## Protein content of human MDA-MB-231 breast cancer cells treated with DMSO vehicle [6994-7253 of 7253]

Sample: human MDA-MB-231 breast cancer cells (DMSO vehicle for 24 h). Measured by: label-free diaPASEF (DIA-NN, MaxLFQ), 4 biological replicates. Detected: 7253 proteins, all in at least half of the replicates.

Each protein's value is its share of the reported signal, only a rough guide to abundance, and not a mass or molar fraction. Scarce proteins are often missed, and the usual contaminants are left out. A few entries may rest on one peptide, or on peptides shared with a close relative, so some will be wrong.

- AGMAT, Guanidino acid hydrolase, mitochondrial [Q9BSE5] — 4.5 ppm
- POM121, Nuclear envelope pore membrane protein POM 121 [Q96HA1] — 4.5 ppm
- ZKSCAN1, Zinc finger protein with KRAB and SCAN domains 1 [P17029] — 4.5 ppm, seen in 3 of 4
- DLG5, Disks large homolog 5 [Q8TDM6] — 4.5 ppm
- WHR1, Winged helix repair factor 1 [P49842] — 4.5 ppm, seen in 3 of 4
- NET1, Neuroepithelial cell-transforming gene 1 protein [Q7Z628] — 4.5 ppm
- MAPK7, Mitogen-activated protein kinase 7 [Q13164] — 4.5 ppm
- ZNF460, Zinc finger protein 460 [Q14592] — 4.5 ppm, seen in 3 of 4
- CDT1, DNA replication factor Cdt1 [Q9H211] — 4.5 ppm
- IFT172, Intraflagellar transport protein 172 homolog [Q9UG01] — 4.5 ppm, seen in 3 of 4
- METTL18, Histidine protein methyltransferase 1 homolog [O95568] — 4.5 ppm
- RHBDD1, Rhomboid-related protein 4 [Q8TEB9] — 4.5 ppm
- CDC37L1, Hsp90 co-chaperone Cdc37-like 1 [Q7L3B6] — 4.5 ppm
- TAF3, Transcription initiation factor TFIID subunit 3 [Q5VWG9] — 4.4 ppm
- GRAMD1A, Protein Aster-A [Q96CP6] — 4.4 ppm
- SHFL, Shiftless antiviral inhibitor of ribosomal frameshifting protein [Q9NUL5] — 4.4 ppm
- RASSF7, Ras association domain-containing protein 7 [Q02833] — 4.4 ppm
- KPTN, KICSTOR complex protein kaptin [Q9Y664] — 4.4 ppm, seen in 3 of 4
- CEP57, Centrosomal protein of 57 kDa [Q86XR8] — 4.4 ppm, seen in 2 of 4
- ATP8B1, Phospholipid-transporting ATPase IC [O43520] — 4.4 ppm
- APBB1, Amyloid beta precursor protein binding family B member 1 [O00213] — 4.4 ppm
- CENPP, Centromere protein P [Q6IPU0] — 4.4 ppm
- TFAP4, Transcription factor AP-4 [Q01664] — 4.4 ppm
- ROBO1, Roundabout homolog 1 [Q9Y6N7] — 4.3 ppm, seen in 3 of 4
- GDPD1, Lysophospholipase D GDPD1 [Q8N9F7] — 4.3 ppm
- PPP1R16A, Protein phosphatase 1 regulatory subunit 16A [Q96I34] — 4.3 ppm, seen in 3 of 4
- SPC24, Kinetochore protein Spc24 [Q8NBT2] — 4.3 ppm
- TPST2, Protein-tyrosine sulfotransferase 2 [O60704] — 4.3 ppm, seen in 2 of 4
- PYGO2, Pygopus homolog 2 [Q9BRQ0] — 4.3 ppm
- ABHD13, Protein ABHD13 [Q7L211] — 4.3 ppm
- TIPIN, TIMELESS-interacting protein [Q9BVW5] — 4.3 ppm
- ARFGEF3, Brefeldin A-inhibited guanine nucleotide-exchange protein 3 [Q5TH69] — 4.2 ppm
- FAM234B, Protein FAM234B [A2RU67] — 4.2 ppm, seen in 3 of 4
- ANAPC11, Anaphase-promoting complex subunit 11 [Q9NYG5] — 4.2 ppm
- RNF146, E3 ubiquitin-protein ligase RNF146 [Q9NTX7] — 4.2 ppm
- COMTD1, Catechol O-methyltransferase domain-containing protein 1 [Q86VU5] — 4.2 ppm, seen in 3 of 4
- TMEM222, Transmembrane protein 222 [Q9H0R3] — 4.2 ppm
- MACIR, Macrophage immunometabolism regulator [Q96GV9] — 4.2 ppm
- TOPORS, E3 ubiquitin-protein ligase Topors [Q9NS56] — 4.2 ppm
- CFAP410, Cilia- and flagella-associated protein 410 [O43822] — 4.2 ppm
- EPCAM, Epithelial cell adhesion molecule [P16422] — 4.2 ppm
- ZBTB21, Zinc finger and BTB domain-containing protein 21 [Q9ULJ3] — 4.2 ppm
- ZBTB9, Zinc finger and BTB domain-containing protein 9 [Q96C00] — 4.2 ppm
- CCDC126, Coiled-coil domain-containing protein 126 [Q96EE4] — 4.2 ppm, seen in 2 of 4
- TMEM168, Transmembrane protein 168 [Q9H0V1] — 4.2 ppm
- CARD6, Caspase recruitment domain-containing protein 6 [Q9BX69] — 4.2 ppm
- FBXO45, F-box/SPRY domain-containing protein 1 [P0C2W1] — 4.1 ppm
- TXNDC16, Thioredoxin domain-containing protein 16 [Q9P2K2] — 4.1 ppm
- BMPR2, Bone morphogenetic protein receptor type-2 [Q13873] — 4.1 ppm
- DOP1A/DOP1B, Protein DOP1A [Q5JWR5] — 4.1 ppm
- MAP3K1, Mitogen-activated protein kinase kinase kinase 1 [Q13233] — 4.1 ppm
- CCDC82, Coiled-coil domain-containing protein 82 [Q8N4S0] — 4.1 ppm
- INPP5B/OCRL, Type II inositol 1,4,5-trisphosphate 5-phosphatase [P32019] — 4 ppm
- OTUD5, OTU domain-containing protein 5 [Q96G74] — 4 ppm, seen in 2 of 4
- FAM98C, Protein FAM98C [Q17RN3] — 4 ppm
- DCP1B, mRNA-decapping enzyme 1B [Q8IZD4] — 4 ppm, seen in 3 of 4
- TCTN3, Tectonic-3 [Q6NUS6] — 4 ppm, seen in 3 of 4
- LAMTOR5, Ragulator complex protein LAMTOR5 [O43504] — 4 ppm
- SUPT3H, Transcription initiation protein SPT3 homolog [O75486] — 4 ppm, seen in 2 of 4
- SLC35E2B, Solute carrier family 35 member E2B [P0CK96] — 3.9 ppm
- ISG20, Interferon-stimulated gene 20 kDa protein [Q96AZ6] — 3.9 ppm, seen in 3 of 4
- LATS1, Serine/threonine-protein kinase LATS1 [O95835] — 3.9 ppm
- GATC, Glutamyl-tRNA(Gln) amidotransferase subunit C, mitochondrial [O43716] — 3.9 ppm
- NUDT12, NAD-capped RNA hydrolase NUDT12 [Q9BQG2] — 3.9 ppm
- NAXD, ATP-dependent (S)-NAD(P)H-hydrate dehydratase [Q8IW45] — 3.9 ppm
- PPP1R35, Protein phosphatase 1 regulatory subunit 35 [Q8TAP8] — 3.9 ppm, seen in 2 of 4
- GDF15, Growth/differentiation factor 15 [Q99988] — 3.9 ppm, seen in 2 of 4
- RNF4, E3 ubiquitin-protein ligase RNF4 [P78317] — 3.9 ppm
- NRSN2, Neurensin-2 [Q9GZP1] — 3.8 ppm
- SPPL3, Signal peptide peptidase-like 3 [Q8TCT6] — 3.8 ppm
- IL3RA, Interleukin-3 receptor subunit alpha [P26951] — 3.8 ppm, seen in 3 of 4
- HMGN4, High mobility group nucleosome-binding domain-containing protein 4 [O00479] — 3.8 ppm
- CCDC77, Coiled-coil domain-containing protein 77 [Q9BR77] — 3.8 ppm
- DHRSX, Polyprenol dehydrogenase [Q8N5I4] — 3.8 ppm
- ARV1, Protein ARV1 [Q9H2C2] — 3.8 ppm, seen in 3 of 4
- PHF21A, PHD finger protein 21A [Q96BD5] — 3.8 ppm, seen in 3 of 4
- NFE2L1, Endoplasmic reticulum membrane sensor NFE2L1 [Q14494] — 3.8 ppm, seen in 2 of 4
- CLDN7, Claudin-7 [O95471] — 3.8 ppm
- FASTKD3, FAST kinase domain-containing protein 3, mitochondrial [Q14CZ7] — 3.8 ppm, seen in 3 of 4
- NLRP1, NACHT, LRR and PYD domains-containing protein 1 [Q9C000] — 3.7 ppm
- KMT2B, Histone-lysine N-methyltransferase 2B [Q9UMN6] — 3.7 ppm
- PHACTR2, Phosphatase and actin regulator 2 [O75167] — 3.7 ppm
- PIGM, GPI alpha-1,4-mannosyltransferase I, catalytic subunit [Q9H3S5] — 3.7 ppm, seen in 3 of 4
- TSPAN13, Tetraspanin-13 [O95857] — 3.7 ppm
- OGFOD2, 2-oxoglutarate and iron-dependent oxygenase domain-containing protein 2 [Q6N063] — 3.7 ppm
- ING1, Inhibitor of growth protein 1 [Q9UK53] — 3.7 ppm
- MINDY1, Ubiquitin carboxyl-terminal hydrolase MINDY-1 [Q8N5J2] — 3.6 ppm
- KANSL1, KAT8 regulatory NSL complex subunit 1 [Q7Z3B3] — 3.6 ppm
- SELENOS, Selenoprotein S [Q9BQE4] — 3.6 ppm
- SLC9A7, Sodium/hydrogen exchanger 7 [Q96T83] — 3.6 ppm
- ABCC10, ATP-binding cassette sub-family C member 10 [Q5T3U5] — 3.6 ppm, seen in 3 of 4
- PDE8A, High affinity cAMP-specific and IBMX-insensitive 3',5'-cyclic phosphodiesterase 8A [O60658] — 3.6 ppm, seen in 3 of 4
- SHARPIN, Sharpin [Q9H0F6] — 3.6 ppm
- UBR3, E3 ubiquitin-protein ligase UBR3 [Q6ZT12] — 3.6 ppm
- TTC9, Tetratricopeptide repeat protein 9A [Q92623] — 3.6 ppm
- EPC2, Enhancer of polycomb homolog 2 [Q52LR7] — 3.5 ppm
- ENTPD6, Ectonucleoside triphosphate diphosphohydrolase 6 [O75354] — 3.5 ppm, seen in 2 of 4
- PTOV1, Prostate tumor-overexpressed gene 1 protein [Q86YD1] — 3.5 ppm
- DGKQ, Diacylglycerol kinase theta [P52824] — 3.5 ppm, seen in 3 of 4
- SREBF1, Sterol regulatory element-binding protein 1 [P36956] — 3.5 ppm, seen in 3 of 4
- PAOX, Peroxisomal N(1)-acetyl-spermine/spermidine oxidase [Q6QHF9] — 3.5 ppm
- FBXO5, F-box only protein 5 [Q9UKT4] — 3.5 ppm
- DYNLL2, Dynein light chain 2, cytoplasmic [Q96FJ2] — 3.5 ppm
- RNF115, E3 ubiquitin-protein ligase RNF115 [Q9Y4L5] — 3.5 ppm
- SOCS6, Suppressor of cytokine signaling 6 [O14544] — 3.5 ppm, seen in 2 of 4
- SLIT2, Slit homolog 2 protein [O94813] — 3.5 ppm
- IL17RA, Interleukin-17 receptor A [Q96F46] — 3.5 ppm, seen in 3 of 4
- WIPF1, WAS/WASL-interacting protein family member 1 [O43516] — 3.5 ppm, seen in 3 of 4
- SSBP4, Single-stranded DNA-binding protein 4 [Q9BWG4] — 3.4 ppm
- EXO1, Exonuclease 1 [Q9UQ84] — 3.4 ppm
- ASB7, Ankyrin repeat and SOCS box protein 7 [Q9H672] — 3.4 ppm, seen in 3 of 4
- WDR35, WD repeat-containing protein 35 [Q9P2L0] — 3.4 ppm, seen in 2 of 4
- NAPB, Beta-soluble NSF attachment protein [Q9H115] — 3.4 ppm, seen in 3 of 4
- CASP9, Caspase-9 [P55211] — 3.4 ppm
- BLZF1, Golgin-45 [Q9H2G9] — 3.4 ppm, seen in 3 of 4
- KATNAL1, Katanin p60 ATPase-containing subunit A-like 1 [Q9BW62] — 3.4 ppm
- TTC39B, Tetratricopeptide repeat protein 39B [Q5VTQ0] — 3.4 ppm, seen in 2 of 4
- TMEM106C, Transmembrane protein 106C [Q9BVX2] — 3.3 ppm, seen in 3 of 4
- MAGI3, Membrane-associated guanylate kinase, WW and PDZ domain-containing protein 3 [Q5TCQ9] — 3.3 ppm
- CHEK2, Serine/threonine-protein kinase Chk2 [O96017] — 3.3 ppm, seen in 2 of 4
- TOMM22, Mitochondrial import receptor subunit TOM22 homolog [Q9NS69] — 3.3 ppm
- AKR1C1, Aldo-keto reductase family 1 member C1 [Q04828] — 3.3 ppm, seen in 2 of 4
- ZZZ3, ZZ-type zinc finger-containing protein 3 [Q8IYH5] — 3.2 ppm
- FANCG, Fanconi anemia group G protein [O15287] — 3.2 ppm
- ITGB1BP1, Integrin beta-1-binding protein 1 [O14713] — 3.2 ppm, seen in 3 of 4
- RGS3, Regulator of G-protein signaling 3 [P49796] — 3.2 ppm
- DGKZ, Diacylglycerol kinase zeta [Q13574] — 3.2 ppm, seen in 3 of 4
- GEM, GTP-binding protein GEM [P55040] — 3.2 ppm
- IER2, Immediate early response gene 2 protein [Q9BTL4] — 3.2 ppm, seen in 2 of 4
- ATP13A2, Polyamine-transporting ATPase 13A2 [Q9NQ11] — 3.2 ppm, seen in 2 of 4
- KIF7, Kinesin-like protein KIF7 [Q2M1P5] — 3.2 ppm
- PCGF1, Polycomb group RING finger protein 1 [Q9BSM1] — 3.2 ppm, seen in 3 of 4
- GSE1, Genetic suppressor element 1 [Q14687] — 3.1 ppm, seen in 2 of 4
- MSL1, Male-specific lethal 1 homolog [Q68DK7] — 3.1 ppm
- KLF4, Krueppel-like factor 4 [O43474] — 3.1 ppm
- RUNX2, Runt-related transcription factor 2 [Q13950] — 3.1 ppm
- MTRF1L, Peptide chain release factor 1-like, mitochondrial [Q9UGC7] — 3.1 ppm
- SH2B1, SH2B adapter protein 1 [Q9NRF2] — 3.1 ppm
- RNF6, E3 ubiquitin-protein ligase RNF6 [Q9Y252] — 3 ppm, seen in 3 of 4
- RGS19, Regulator of G-protein signaling 19 [P49795] — 3 ppm, seen in 3 of 4
- MLX, Max-like protein X [Q9UH92] — 2.9 ppm, seen in 3 of 4
- POGLUT2, Protein O-glucosyltransferase 2 [Q6UW63] — 2.9 ppm, seen in 3 of 4
- UBE2J1, Ubiquitin-conjugating enzyme E2 J1 [Q9Y385] — 2.9 ppm
- PLEKHG4, Puratrophin-1 [Q58EX7] — 2.9 ppm, seen in 3 of 4
- ZNF532, Zinc finger protein 532 [Q9HCE3] — 2.9 ppm
- CBR4, 3-oxoacyl-[acyl-carrier-protein] reductase [Q8N4T8] — 2.9 ppm
- CHCHD7, Coiled-coil-helix-coiled-coil-helix domain-containing protein 7 [Q9BUK0] — 2.9 ppm
- SLC66A3, Solute carrier family 66 member 3 [Q8N755] — 2.8 ppm, seen in 2 of 4
- AREG, Amphiregulin [P15514] — 2.8 ppm
- MCOLN1, Mucolipin-1 [Q9GZU1] — 2.8 ppm, seen in 3 of 4
- HKDC1, Hexokinase HKDC1 [Q2TB90] — 2.8 ppm, seen in 2 of 4
- BTBD1, BTB/POZ domain-containing protein 1 [Q9H0C5] — 2.7 ppm
- AP4M1, AP-4 complex subunit mu-1 [O00189] — 2.7 ppm, seen in 3 of 4
- ELF2, ETS-related transcription factor Elf-2 [Q15723] — 2.7 ppm
- TLR2, Toll-like receptor 2 [O60603] — 2.7 ppm
- EEF2K, Eukaryotic elongation factor 2 kinase [O00418] — 2.7 ppm, seen in 3 of 4
- CENPH, Centromere protein H [Q9H3R5] — 2.6 ppm, seen in 2 of 4
- ZDHHC12, Palmitoyltransferase ZDHHC12 [Q96GR4] — 2.6 ppm, seen in 3 of 4
- CADM2, Cell adhesion molecule 2 [Q8N3J6] — 2.6 ppm, seen in 2 of 4
- HMGXB3, HMG domain-containing protein 3 [Q12766] — 2.6 ppm, seen in 3 of 4
- TYSND1, Peroxisomal leader peptide-processing protease [Q2T9J0] — 2.6 ppm
- ARHGAP26, Rho GTPase-activating protein 26 [Q9UNA1] — 2.6 ppm
- TOMM7, Mitochondrial import receptor subunit TOM7 homolog [Q9P0U1] — 2.5 ppm, seen in 3 of 4
- ARHGAP27, Rho GTPase-activating protein 27 [Q6ZUM4] — 2.5 ppm
- TNRC6C, Trinucleotide repeat-containing gene 6C protein [Q9HCJ0] — 2.5 ppm
- ARHGEF40, Rho guanine nucleotide exchange factor 40 [Q8TER5] — 2.5 ppm, seen in 3 of 4
- SLC25A35, Solute carrier family 25 member 35 [Q3KQZ1] — 2.5 ppm, seen in 2 of 4
- ZFP64, Zinc finger protein 64 [Q9NTW7] — 2.5 ppm, seen in 3 of 4
- ESCO2, N-acetyltransferase ESCO2 [Q56NI9] — 2.4 ppm, seen in 2 of 4
- MAML1, Mastermind-like protein 1 [Q92585] — 2.4 ppm
- CDR2, Cerebellar degeneration-related protein 2 [Q01850] — 2.4 ppm
- GPATCH2, G patch domain-containing protein 2 [Q9NW75] — 2.4 ppm
- NEK2, Serine/threonine-protein kinase Nek2 [P51955] — 2.4 ppm, seen in 3 of 4
- MEST, Mesoderm-specific transcript homolog protein [Q5EB52] — 2.3 ppm, seen in 2 of 4
- IFI30, Gamma-interferon-inducible lysosomal thiol reductase [P13284] — 2.3 ppm, seen in 3 of 4
- IFT122, Intraflagellar transport protein 122 homolog [Q9HBG6] — 2.3 ppm, seen in 2 of 4
- RNF167, E3 ubiquitin-protein ligase RNF167 [Q9H6Y7] — 2.3 ppm
- TGIF1, Homeobox protein TGIF1 [Q15583] — 2.3 ppm, seen in 2 of 4
- KLHL42, Kelch-like protein 42 [Q9P2K6] — 2.3 ppm, seen in 3 of 4
- CSHL1, Chorionic somatomammotropin hormone-like 1 [Q14406] — 2.3 ppm, seen in 2 of 4
- PIGA, Phosphatidylinositol N-acetylglucosaminyltransferase subunit A [P37287] — 2.3 ppm, seen in 2 of 4
- AZGP1, Zinc-alpha-2-glycoprotein [P25311] — 2.3 ppm, seen in 2 of 4
- MT1F, Metallothionein-1F [P04733] — 2.2 ppm, seen in 3 of 4
- MBLAC1, Metallo-beta-lactamase domain-containing protein 1 [A4D2B0] — 2.2 ppm, seen in 3 of 4
- ZNF827, Zinc finger protein 827 [Q17R98] — 2.2 ppm
- NAGPA, N-acetylglucosamine-1-phosphodiester alpha-N-acetylglucosaminidase [Q9UK23] — 2.2 ppm, seen in 2 of 4
- JRKL, Jerky protein homolog-like [Q9Y4A0] — 2.2 ppm, seen in 2 of 4
- DMTF1, Cyclin-D-binding Myb-like transcription factor 1 [Q9Y222] — 2.2 ppm, seen in 2 of 4
- MTRF1, Peptide chain release factor 1, mitochondrial [O75570] — 2.2 ppm, seen in 3 of 4
- OSER1, Oxidative stress-responsive serine-rich protein 1 [Q9NX31] — 2.1 ppm, seen in 2 of 4
- TNFAIP1/KCTD10, BTB/POZ domain-containing adapter for CUL3-mediated RhoA degradation protein 2 [Q13829] — 2.1 ppm
- ANKRD44, Serine/threonine-protein phosphatase 6 regulatory ankyrin repeat subunit B [Q8N8A2] — 2.1 ppm
- PAAT, ATPase PAAT [Q9H8K7] — 2.1 ppm
- SARAF, Store-operated calcium entry-associated regulatory factor [Q96BY9] — 2 ppm
- ARL13B, ADP-ribosylation factor-like protein 13B [Q3SXY8] — 2 ppm, seen in 2 of 4
- TMCO6, Transmembrane and coiled-coil domain-containing protein 6 [Q96DC7] — 2 ppm, seen in 2 of 4
- CHST7, Carbohydrate sulfotransferase 7 [Q9NS84] — 2 ppm, seen in 2 of 4
- SLC46A1, Proton-coupled folate transporter [Q96NT5] — 2 ppm, seen in 2 of 4
- DIPK1A, Divergent protein kinase domain 1A [Q5T7M9] — 2 ppm, seen in 3 of 4
- NHSL1, NHS-like protein 1 [Q5SYE7] — 2 ppm, seen in 3 of 4
- PPP1R15B, Protein phosphatase 1 regulatory subunit 15B [Q5SWA1] — 2 ppm, seen in 3 of 4
- CLEC2B, C-type lectin domain family 2 member B [Q92478] — 2 ppm, seen in 2 of 4
- TM7SF2, Delta(14)-sterol reductase TM7SF2 [O76062] — 2 ppm, seen in 2 of 4
- SLC37A3, Sugar phosphate exchanger 3 [Q8NCC5] — 1.9 ppm, seen in 2 of 4
- TM4SF1, Transmembrane 4 L6 family member 1 [P30408] — 1.9 ppm, seen in 3 of 4
- C15orf39, Uncharacterized protein C15orf39 [Q6ZRI6] — 1.9 ppm, seen in 3 of 4
- PSEN2, Presenilin-2 [P49810] — 1.9 ppm
- ESRRA, Steroid hormone receptor ERR1 [P11474] — 1.9 ppm, seen in 3 of 4
- SLC41A1, Solute carrier family 41 member 1 [Q8IVJ1] — 1.8 ppm, seen in 3 of 4
- ITGB3BP, Centromere protein R [Q13352] — 1.8 ppm, seen in 2 of 4
- TXK, Tyrosine-protein kinase TXK [P42681] — 1.8 ppm, seen in 2 of 4
- ADIPOR1, Adiponectin receptor protein 1 [Q96A54] — 1.7 ppm, seen in 3 of 4
- DPP7, Dipeptidyl peptidase 2 [Q9UHL4] — 1.7 ppm
- NTHL1, Endonuclease III-like protein 1 [P78549] — 1.7 ppm, seen in 3 of 4
- STAP2, Signal-transducing adaptor protein 2 [Q9UGK3] — 1.7 ppm, seen in 2 of 4
- ODC1, Ornithine decarboxylase [P11926] — 1.7 ppm, seen in 2 of 4
- RLIG1, RNA ligase 1 [Q8N999] — 1.6 ppm, seen in 3 of 4
- HACE1, E3 ubiquitin-protein ligase HACE1 [Q8IYU2] — 1.6 ppm, seen in 2 of 4
- GPN2, GPN-loop GTPase 2 [Q9H9Y4] — 1.6 ppm, seen in 2 of 4
- SERPINI1, Neuroserpin [Q99574] — 1.6 ppm, seen in 2 of 4
- TMEM50B, Transmembrane protein 50B [P56557] — 1.5 ppm, seen in 2 of 4
- DENND5B, DENN domain-containing protein 5B [Q6ZUT9] — 1.5 ppm, seen in 2 of 4
- MAGEF1, Melanoma-associated antigen F1 [Q9HAY2] — 1.5 ppm, seen in 2 of 4
- NEIL2, Endonuclease 8-like 2 [Q969S2] — 1.4 ppm, seen in 2 of 4
- NOG, Noggin [Q13253] — 1.4 ppm, seen in 2 of 4
- TCF12, Transcription factor 12 [Q99081] — 1.4 ppm
- ADAT2, tRNA-specific adenosine deaminase 2 [Q7Z6V5] — 1.4 ppm, seen in 2 of 4
- ID1, DNA-binding protein inhibitor ID-1 [P41134] — 1.3 ppm, seen in 2 of 4
- RGPD1/RGPD2, RANBP2-like and GRIP domain-containing protein 1 [P0DJD0] — 1.3 ppm, seen in 3 of 4
- MAPT, Microtubule-associated protein tau [P10636] — 1.3 ppm, seen in 2 of 4
- GATA4, Transcription factor GATA-4 [P43694] — 1.3 ppm, seen in 2 of 4
- TMEM50A, Transmembrane protein 50A [O95807] — 1.3 ppm, seen in 3 of 4
- RAB3IP, Rab-3A-interacting protein [Q96QF0] — 1.3 ppm, seen in 3 of 4
- MEX3A, RNA-binding protein MEX3A [A1L020] — 1.2 ppm, seen in 3 of 4
- AREL1, Apoptosis-resistant E3 ubiquitin protein ligase 1 [O15033] — 1.2 ppm, seen in 2 of 4
- TRAF3IP1, TRAF3-interacting protein 1 [Q8TDR0] — 1.2 ppm, seen in 2 of 4
- RUSC2, AP-4 complex accessory subunit RUSC2 [Q8N2Y8] — 1.2 ppm, seen in 3 of 4
- ZSWIM6, Zinc finger SWIM domain-containing protein 6 [Q9HCJ5] — 1.2 ppm, seen in 2 of 4
- MT1A, Metallothionein-1A [P04731] — 1.2 ppm, seen in 3 of 4
- CASP10, Caspase-10 [Q92851] — 1.1 ppm, seen in 2 of 4
- GGTLC3/GGT1, Glutathione hydrolase light chain 3 [B5MD39] — 1.1 ppm, seen in 2 of 4
- LTBR, Tumor necrosis factor receptor superfamily member 3 [P36941] — 1.1 ppm
- ZMAT5, Zinc finger matrin-type protein 5 [Q9UDW3] — 1.1 ppm, seen in 2 of 4
- RPS6KB2, Ribosomal protein S6 kinase beta-2 [Q9UBS0] — 1.1 ppm, seen in 2 of 4
- MLLT10, Protein AF-10 [P55197] — 1.1 ppm, seen in 2 of 4
- B3GALNT2, UDP-GalNAc:beta-1,3-N-acetylgalactosaminyltransferase 2 [Q8NCR0] — 1 ppm, seen in 2 of 4
- HASPIN, Serine/threonine-protein kinase haspin [Q8TF76] — 1 ppm, seen in 2 of 4
- CES2, Cocaine esterase [O00748] — 1 ppm, seen in 2 of 4
- MRFAP1, MORF4 family-associated protein 1 [Q9Y605] — 0.96 ppm, seen in 2 of 4
- ZFHX3, Zinc finger homeobox protein 3 [Q15911] — 0.85 ppm, seen in 3 of 4
- CFAP97, Cilia- and flagella-associated protein 97 [Q9P2B7] — 0.82 ppm, seen in 2 of 4
- CFAP45, Cilia- and flagella-associated protein 45 [Q9UL16] — 0.82 ppm, seen in 3 of 4
- SLC29A2, Equilibrative nucleoside transporter 2 [Q14542] — 0.81 ppm, seen in 3 of 4
- FBXL4, F-box/LRR-repeat protein 4 [Q9UKA2] — 0.79 ppm, seen in 2 of 4
- TNFRSF12A, Tumor necrosis factor receptor superfamily member 12A [Q9NP84] — 0.61 ppm, seen in 2 of 4
- RFXAP, Regulatory factor X-associated protein [O00287] — 0.56 ppm, seen in 3 of 4
- LMO4, LIM domain transcription factor LMO4 [P61968] — 0.55 ppm, seen in 2 of 4
- CDKN1B, Cyclin-dependent kinase inhibitor 1B [P46527] — 0.45 ppm, seen in 2 of 4
- TNFRSF6B, Tumor necrosis factor receptor superfamily member 6B [O95407] — 0.36 ppm, seen in 2 of 4
- KIF16B, Kinesin-like protein KIF16B [Q96L93] — 0.2 ppm, seen in 2 of 4